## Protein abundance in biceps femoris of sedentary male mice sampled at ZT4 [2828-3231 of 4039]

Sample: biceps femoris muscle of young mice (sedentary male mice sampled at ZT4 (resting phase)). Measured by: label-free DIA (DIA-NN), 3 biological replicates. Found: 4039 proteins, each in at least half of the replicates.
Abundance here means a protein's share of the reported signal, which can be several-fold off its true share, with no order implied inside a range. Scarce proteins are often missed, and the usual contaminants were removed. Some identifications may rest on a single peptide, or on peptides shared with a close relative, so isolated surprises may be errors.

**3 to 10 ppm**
Gene name	Name
Afdn	Afadin
Aktip	AKT-interacting protein
Atg9a	Autophagy-related protein 9A
Chmp2a	Charged multivesicular body protein 2a
Ckap4	Cytoskeleton-associated protein 4
Col18a1	Collagen alpha-1(XVIII) chain
Ei24	Etoposide-induced protein 2.4
Fcgrt	IgG receptor FcRn large subunit p51
Mesd	LRP chaperone MESD
Mrpl27	Large ribosomal subunit protein bL27m
Mrps24	Small ribosomal subunit protein uS3m
Mrps34	Small ribosomal subunit protein mS34
Myoc	Myocilin
Nhlrc1	E3 ubiquitin-protein ligase NHLRC1
Podn	Podocan
Prkg1	cGMP-dependent protein kinase 1
Prss23	Serine protease 23
Retn	Resistin
Rhob	Rho-related GTP-binding protein RhoB
Slc35a4	
Ston2	Stonin-2
Tapbp	Tapasin
Trappc8	Trafficking protein particle complex 8
Triobp	TRIO and F-actin-binding protein
Uqcc2	Ubiquinol-cytochrome c reductase complex assembly factor 2

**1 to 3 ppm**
Gene	Description
2310002L09Rik	RIKEN cDNA 2310002L09 gene
Aak1	AP2 associated kinase 1
Aamp	Angio-associated migratory cell protein
Abca9	ATP-binding cassette sub-family A member 9
Abcb10	ATP-binding cassette sub-family B member 10, mitochondrial
Abcd4	Lysosomal cobalamin transporter ABCD4
Acbd3	Golgi resident protein GCP60
Acin1	Apoptotic chromatin condensation inducer in the nucleus
Acot7	Cytosolic acyl coenzyme A thioester hydrolase
Acss2	Acetyl-coenzyme A synthetase, cytoplasmic
Acss3	Acyl-CoA synthetase short-chain family member 3, mitochondrial
Actr1a	Alpha-centractin
Adam10	Disintegrin and metalloproteinase domain-containing protein 10
Adcy9	Adenylate cyclase type 9
Aebp1	Adipocyte enhancer-binding protein 1
Agfg1	Arf-GAP domain and FG repeat-containing protein 1
Agpat5	1-acyl-sn-glycerol-3-phosphate acyltransferase epsilon
Agt	Angiotensinogen
Aifm2	Ferroptosis suppressor protein 1
Ak6	Adenylate kinase isoenzyme 6
Akt1s1	Proline-rich AKT1 substrate 1
Alad	Delta-aminolevulinic acid dehydratase
Aldh3a2	Aldehyde dehydrogenase family 3 member A2
Aldoc	Fructose-bisphosphate aldolase C
Alg1	Chitobiosyldiphosphodolichol beta-mannosyltransferase
Amy1	Alpha-amylase 1
Ap1s2	AP complex subunit sigma
Ap4s1	AP-4 complex subunit sigma-1
Apbb2	Amyloid beta precursor protein binding family B member 2
Araf	Serine/threonine-protein kinase A-Raf
Arhgef7	Rho guanine nucleotide exchange factor 7
Arl2	ADP-ribosylation factor-like protein 2
Arrb1	Beta-arrestin-1
Asb10	Ankyrin repeat and SOCS box protein 10
Asb11	Ankyrin repeat and SOCS box protein 11
Asb13	Ankyrin repeat and SOCS box protein 13
Asb15	Ankyrin repeat and SOCS box protein 15
Asb4	Ankyrin repeat and SOCS box protein 4
Atg4b	Cysteine protease
Atg5	Autophagy protein 5
Atp5if1	ATPase inhibitor, mitochondrial
Atp6v0d1	V-type proton ATPase subunit d 1
Babam2	BRISC and BRCA1-A complex member 2
Bag2	BAG family molecular chaperone regulator 2
Bak1	Bcl-2 homologous antagonist/killer
Bccip	BRCA2 and CDKN1A-interacting protein
Bpnt2	Golgi-resident adenosine 3',5'-bisphosphate 3'-phosphatase
Bst2	Bone marrow stromal antigen 2
C5	Complement C5
C8b	Complement component C8 beta chain
C9	Complement component C9
Ca14	Carbonic anhydrase 14
Ca4	Carbonic anhydrase 4
Cad	Multifunctional protein CAD
Cadm3	Cell adhesion molecule 3
Card19	Caspase recruitment domain-containing protein 19
Cbfb	Core-binding factor subunit beta
Cbx3	Chromobox protein homolog 3
Cd93	Complement component C1q receptor
Cdh5	Cadherin-5
Cdk5rap3	CDK5 regulatory subunit-associated protein 3
Cert1	Ceramide transfer protein
Chchd7	Coiled-coil-helix-coiled-coil-helix domain-containing protein 7
Chd4	Chromodomain-helicase-DNA-binding protein 4
Chm	Rab proteins geranylgeranyltransferase component A 1
Chmp1b1	Charged multivesicular body protein 1B1
Chmp2b	Charged multivesicular body protein 2b
Chmp5	Charged multivesicular body protein 5
Ciao2a	Cytosolic iron-sulfur assembly component 2A
Cilp2	Cartilage intermediate layer protein 2
Clasp2	CLIP-associating protein 2
Clcc1	Chloride channel CLIC-like protein 1
Cmc2	COX assembly mitochondrial protein 2 homolog
Cnep1r1	Nuclear envelope phosphatase-regulatory subunit 1
Commd3	COMM domain-containing protein 3
Commd7	COMM domain-containing protein 7
Copz2	Coatomer subunit zeta-2
Cox15	Heme A synthase COX15
Cpeb4	Cytoplasmic polyadenylation element-binding protein 4
Cpm	Carboxypeptidase M
Cspg4	Chondroitin sulfate proteoglycan 4
Ctf1	Cardiotrophin-1
Cuedc2	CUE domain-containing protein 2
Cyb5d2	Neuferricin
Cyp20a1	Cytochrome P450 20A1
Cyp2d22	Cytochrome P450
Cyp4b1	Cytochrome P450 4B1
Dbnl	Drebrin-like protein
Ddi2	Protein DDI1 homolog 2
Ddrgk1	DDRGK domain-containing protein 1
Dhrs13	Dehydrogenase/reductase SDR family member 13
Dhx29	ATP-dependent RNA helicase DHX29
Dis3l2	DIS3-like exonuclease 2
Dnaaf5	Dynein axonemal assembly factor 5
Dnajb11	DnaJ homolog subfamily B member 11
Dnajc13	DnaJ heat shock protein family (Hsp40) member C13
Dnph1	5-hydroxymethyl-dUMP N-hydrolase
Dpp7	Dipeptidyl peptidase 2
Ear2	Eosinophil cationic protein 2
Ears2	Nondiscriminating glutamyl-tRNA synthetase EARS2, mitochondrial
Eef1akmt1	EEF1A lysine methyltransferase 1
Eef2k	Eukaryotic elongation factor 2 kinase
Efhd2	EF hand domain containing 2
Emc10	ER membrane protein complex subunit 10
Emc3	ER membrane protein complex subunit 3
Entpd1	Ectonucleoside triphosphate diphosphohydrolase 1
Epn1	Epsin-1
Erbin	Erbin
Ermp1	Endoplasmic reticulum metallopeptidase 1
Esam	Endothelial cell-selective adhesion molecule
Etfrf1	Electron transfer flavoprotein regulatory factor 1
Exoc3	Exocyst complex component 3
F10	Coagulation factor X
Fadd	FAS-associated death domain protein
Fam120c	Constitutive coactivator of PPAR-gamma-like protein 2
Fam234a	Protein FAM234A
Fbln2	Fibulin-2
Fbln5	Fibulin-5
Fkbp2	Peptidyl-prolyl cis-trans isomerase FKBP2
Fkbp9	Peptidyl-prolyl cis-trans isomerase FKBP9
Fscn1	Fascin
Fxr2	FMR1 autosomal homolog 2
Gadd45gip1	Large ribosomal subunit protein mL64
Galk1	Galactokinase
Ganc	Neutral alpha-glucosidase C
Gatd1	Glutamine amidotransferase-like class 1 domain-containing protein 1
Gclc	Glutamate--cysteine ligase catalytic subunit
Gdpd1	Lysophospholipase D GDPD1
Ggact	Gamma-glutamylaminecyclotransferase
Gm17949	Predicted gene, 17949
Gm45799	Mitochondrial import inner membrane translocase subunit
Gmppb	Mannose-1-phosphate guanylyltransferase catalytic subunit beta
Gnl1	Guanine nucleotide-binding protein-like 1
Golga2	Golgin subfamily A member 2
Golga3	Golgin subfamily A member 3
Golga4	Golgin subfamily A member 4
Grk2	Beta-adrenergic receptor kinase 1
Gstm6	Glutathione S-transferase
Gtf2i	General transcription factor II-I
Gtpbp1	GTP-binding protein 1
Gucy1a1	Guanylate cyclase soluble subunit alpha-1
Hacd2	Very-long-chain (3R)-3-hydroxyacyl-CoA dehydratase 2
Hdac2	Histone deacetylase 2
Hdgfl3	Hepatoma-derived growth factor-related protein 3
Hexa	Beta-hexosaminidase subunit alpha
Hkdc1	Hexokinase HKDC1
Hmcn2	Hemicentin-2
Hmgn1	Non-histone chromosomal protein HMG-14
Hnrnph1	Heterogeneous nuclear ribonucleoprotein H
Hnrnpul1	Heterogeneous nuclear ribonucleoprotein U-like protein 1
Hp	Haptoglobin
Hscb	Iron-sulfur cluster co-chaperone protein HscB
Hsd17b12	Very-long-chain 3-oxoacyl-CoA reductase
Igfbp7	Insulin-like growth factor-binding protein 7
Ilf3	Interleukin enhancer-binding factor 3
Ilvbl	2-hydroxyacyl-CoA lyase 2
Inpp1	Inositol polyphosphate 1-phosphatase
Inpp4a	Inositol polyphosphate-4-phosphatase type I A
Insr	Insulin receptor
Islr	Immunoglobulin superfamily containing leucine-rich repeat protein
Itfg1	T-cell immunomodulatory protein
Itgb4	Integrin beta-4
Ivns1abp	Influenza virus NS1A-binding protein homolog
Jup	Junction plakoglobin
Kcnma1	Calcium-activated potassium channel subunit alpha-1
Kctd12	BTB/POZ domain-containing protein KCTD12
Kif2a	Kinesin-like protein KIF2A
Klhl21	Kelch-like protein 21
Kptn	KICSTOR complex protein kaptin
Ky	Kyphoscoliosis peptidase
Lama5	Laminin subunit alpha-5
Lemd2	LEM domain-containing protein 2
Lgals8	Galectin-8
Lias	Lipoyl synthase, mitochondrial
Lipt2	Octanoyl-[acyl-carrier-protein]:protein N-octanoyltransferase LIPT2, mitochondrial
Lman2l	Lectin, mannose-binding 2-like
Lmod2	Leiomodin-2
Lnpep	Leucyl-cystinyl aminopeptidase
Lrg1	Leucine-rich HEV glycoprotein
Lsm12	Protein LSM12
M6pr	Cation-dependent mannose-6-phosphate receptor
Map1b	Microtubule-associated protein 1B
Mapda	N6-Methyl-AMP deaminase
Mapk8	Mitogen-activated protein kinase 8
Mcur1	Mitochondrial calcium uniporter regulator 1
Mdga1	MAM domain-containing glycosylphosphatidylinositol anchor protein 1
Mecp2	Methyl-CpG-binding protein 2
Mettl13	eEF1A lysine and N-terminal methyltransferase
Mgst3	Glutathione S-transferase 3, mitochondrial
Mia3	Transport and Golgi organization protein 1 homolog
Mindy1	Ubiquitin carboxyl-terminal hydrolase MINDY-1
Mindy2	Ubiquitin carboxyl-terminal hydrolase MINDY-2
Mlf2	Myeloid leukemia factor 2
Mms19	MMS19 nucleotide excision repair protein homolog
Mpv17	Mitochondrial inner membrane protein Mpv17
Mrpl1	Large ribosomal subunit protein uL1m
Mrpl10	Large ribosomal subunit protein uL10m
Mrpl13	Large ribosomal subunit protein uL13m
Mrpl14	Large ribosomal subunit protein uL14m
Mrpl18	Large ribosomal subunit protein uL18m
Mrpl19	Large ribosomal subunit protein bL19m
Mrpl23	Large ribosomal subunit protein uL23m
Mrpl37	Large ribosomal subunit protein mL37
Mrpl38	Large ribosomal subunit protein mL38
Mrpl46	Large ribosomal subunit protein mL46
Mrpl49	Large ribosomal subunit protein mL49
Mrpl55	Large ribosomal subunit protein mL55
Mrps15	Small ribosomal subunit protein uS15m
Mrps17	Small ribosomal subunit protein uS17m
Mrps31	Small ribosomal subunit protein mS31
Mrto4	mRNA turnover protein 4 homolog
Mtch1	Mitochondrial carrier homolog 1
Mtmr1	Phosphatidylinositol-3-phosphate phosphatase MTMR1
Mtres1	Mitochondrial transcription rescue factor 1
Myadm	Myeloid-associated differentiation marker
Myh6	Myosin-6
Naa20	N-alpha-acetyltransferase 20
Naprt	Nicotinate phosphoribosyltransferase
Ndrg3	Protein NDRG3
Ndufaf7	Protein arginine methyltransferase NDUFAF7, mitochondrial
Nek6	Serine/threonine-protein kinase Nek6
Neurl1	E3 ubiquitin-protein ligase NEURL1
Nfix	Nuclear factor 1 X-type
Nhej1	Non-homologous end-joining factor 1
Nop58	Nucleolar protein 58
Nr3c1	Glucocorticoid receptor
Nrm	Nurim
Nt5c3b	7-methylguanosine phosphate-specific 5'-nucleotidase
Nub1	NEDD8 ultimate buster 1
Nudcd1	NudC domain-containing protein 1
Nup155	Nuclear pore complex protein Nup155
Nup43	Nucleoporin Nup43
Nup98	Nuclear pore complex protein Nup98-Nup96
Osbpl11	Oxysterol-binding protein-related protein 11
Osbpl6	Oxysterol-binding protein-related protein 6
Osgep	N(6)-L-threonylcarbamoyladenine synthase
Otud7b	OTU domain-containing protein 7B
Oxa1l	Mitochondrial inner membrane protein OXA1L
Paox	Peroxisomal N(1)-acetyl-spermine/spermidine oxidase
Papln	Papilin
Pard3	Partitioning defective 3 homolog
Pbdc1	Protein PBDC1
Pcnp	PEST proteolytic signal-containing nuclear protein
Pcyox1l	Prenylcysteine oxidase 1 like
Pdcd2	Programmed cell death protein 2
Pecr	Peroxisomal trans-2-enoyl-CoA reductase
Pex11b	Peroxisomal membrane protein 11B
Pex39	Peroxisomal biogenesis factor 39
Phyhd1	Phytanoyl-CoA dioxygenase domain-containing protein 1
Pigs	GPI-anchor transamidase component PIGS
Pik3r1	Phosphatidylinositol 3-kinase regulatory subunit alpha
Plbd2	Putative phospholipase B-like 2
Plcb4	1-phosphatidylinositol 4,5-bisphosphate phosphodiesterase
Plcg1	1-phosphatidylinositol 4,5-bisphosphate phosphodiesterase gamma-1
Plekhf1	Pleckstrin homology domain-containing family F member 1
Plpp7	Inactive phospholipid phosphatase 7
Pltp	Phospholipid transfer protein
Pm20d2	Xaa-Arg dipeptidase
Pnpla2	Patatin-like phospholipase domain-containing protein 2
Pnpt1	Polyribonucleotide nucleotidyltransferase 1, mitochondrial
Polr2g	DNA-directed RNA polymerase II subunit RPB7
Pomgnt2	Protein O-linked-mannose beta-1,4-N-acetylglucosaminyltransferase 2
Ppm1g	Protein phosphatase 1G
Ppp1r14b	Protein phosphatase 1 regulatory subunit 14B
Ppp2r1b	Protein phosphatase 2, regulatory subunit A, beta
Prkcd	Protein kinase C delta type
Prmt3	Protein arginine N-methyltransferase 3
Psmd10	26S proteasome non-ATPase regulatory subunit 10
Psmf1	Proteasome inhibitor PI31 subunit
Ptdss2	Phosphatidylserine synthase 2
Ptk2	Focal adhesion kinase 1
Rab39a	Ras-related protein Rab-39A
Rab5a	Ras-related protein Rab-5A
Rab9a	Ras-related protein Rab-9A
Rac2	Ras-related C3 botulinum toxin substrate 2
Raf1	RAF proto-oncogene serine/threonine-protein kinase
Ranbp3	Ran-binding protein 3
Rapgef1	CRK SH3-binding GNRP
Rasip1	Ras-interacting protein 1
Rcn3	Reticulocalbin-3
Rdh12	Retinol dehydrogenase 12
Rela	Transcription factor p65
Renbp	N-acylglucosamine 2-epimerase
Rilp	Rab-interacting lysosomal protein
Rmc1	Regulator of MON1-CCZ1 complex
Rnaset2a/Rnaset2b	Ribonuclease T2-A
Rnf14	E3 ubiquitin-protein ligase RNF14
Rpa1	Replication protein A 70 kDa DNA-binding subunit
Rpl36a	Large ribosomal subunit protein eL42
Rprd1b	Regulation of nuclear pre-mRNA domain-containing protein 1B
Rps6kb1	Ribosomal protein S6 kinase beta-1
Sbf1	Myotubularin-related protein 5
Scd1	Acyl-CoA desaturase 1
Scly	Selenocysteine lyase
Sec16a	Protein transport protein Sec16A
Selenoo	Protein adenylyltransferase SelO, mitochondrial
Selenop	Selenoprotein P
Septin11	Septin-11
Septin4	Septin 4
Serinc3	Serine incorporator 3
Serpinb9	Leukocyte elastase inhibitor
Sf3a3	Splicing factor 3A subunit 3
Sf3b1	Splicing factor 3B subunit 1
Slc25a35	Solute carrier family 25 member 35
Slc8a3	Sodium/calcium exchanger 3
Slfn5	Schlafen family member 5
Smad4	Mothers against decapentaplegic homolog 4
Smim20	Small integral membrane protein 20
Snrpa	U1 small nuclear ribonucleoprotein A
Snrpb/Snrpn	Small nuclear ribonucleoprotein-associated protein B
Snx1	Sorting nexin-1
Snx18	Sorting nexin
Sparc	SPARC
Srrt	Serrate RNA effector molecule homolog
Srsf4	Serine/arginine-rich splicing factor 4
Stat1	Signal transducer and activator of transcription 1
Stk38l	Serine/threonine-protein kinase 38-like
Stx8	Syntaxin-8
Styxl2	Serine/threonine/tyrosine-interacting-like protein 2
Sub1	Activated RNA polymerase II transcriptional coactivator p15
Sumf2	Inactive C-alpha-formylglycine-generating enzyme 2
Surf1	Surfeit locus protein 1
Svip	Small VCP/p97-interacting protein
Syne2	Nesprin-2
Tbcd	Tubulin-specific chaperone D
Tbcel	Tubulin-specific chaperone cofactor E-like protein
Tbl2	Transducin beta-like protein 2
Tcea1	Transcription elongation factor A protein 1
Tcerg1	Transcription elongation regulator 1
Thnsl1	Threonine synthase-like 1
Timm17b	Mitochondrial import inner membrane translocase subunit Tim17-B
Timm23	Mitochondrial import inner membrane translocase subunit Tim23
Timm29	Mitochondrial import inner membrane translocase subunit Tim29
Tm9sf2	Transmembrane 9 superfamily member 2
Tm9sf3	Transmembrane 9 superfamily member 3
Tmem126b	Complex I assembly factor TMEM126B, mitochondrial
Tmem186	Transmembrane protein 186
Tmem201	Transmembrane protein 201
Tmem223	Transmembrane protein 223
Tmem245	Transmembrane protein 245
Tmem30a	Cell cycle control protein 50A
Tmem70	Transmembrane protein 70, mitochondrial
Tmod3	Tropomodulin-3
Tnks1bp1	182 kDa tankyrase-1-binding protein
Tns2	Tensin-2
Tomm22	Mitochondrial import receptor subunit TOM22 homolog
Tprkb	EKC/KEOPS complex subunit Tprkb
Trappc10	Trafficking protein particle complex subunit 10
Trex1	Three-prime repair exonuclease 1
Tsc22d1	TSC22 domain family protein 1
Ttc1	Tetratricopeptide repeat protein 1
Ttc19	Tetratricopeptide repeat protein 19, mitochondrial
Txndc15	Thioredoxin domain-containing protein 15
Ubap2	Ubiquitin-associated protein 2
Ube2b	Ubiquitin-conjugating enzyme E2 B
Ube3c	Ubiquitin-protein ligase E3C
Ube4b	Ubiquitin conjugation factor E4
Ubtd2	Ubiquitin domain-containing protein 2
Uckl1	Uridine-cytidine kinase-like 1
Uevld	Ubiquitin-conjugating enzyme E2 variant 3
Uqcc5	Ubiquinol-cytochrome c reductase complex assembly factor 5
Usp19	Ubiquitin carboxyl-terminal hydrolase 19
Vamp5	Vesicle-associated membrane protein 5
Vasp	Vasodilator-stimulated phosphoprotein
Vkorc1	Vitamin K epoxide reductase complex subunit 1
Vps13d	Vacuolar protein sorting 13D
Vps37c	Vacuolar protein sorting-associated protein 37C
Vps39	Vam6/Vps39-like protein
Wdr45b	WD repeat domain phosphoinositide-interacting protein 3
Wdsub1	WD repeat, SAM and U-box domain-containing protein 1
Wipf3	WAS/WASL-interacting protein family member 3
Xrcc5	X-ray repair cross-complementing protein 5
Yars2	Tyrosine--tRNA ligase, mitochondrial
Yme1l1	ATP-dependent zinc metalloprotease YME1L1
Ythdf1	YTH domain-containing family protein 1
Zer1	Protein zer-1 homolog
Zfand6	AN1-type zinc finger protein 6
Znfx1	NFX1-type zinc finger-containing protein 1
Zyx	Zyxin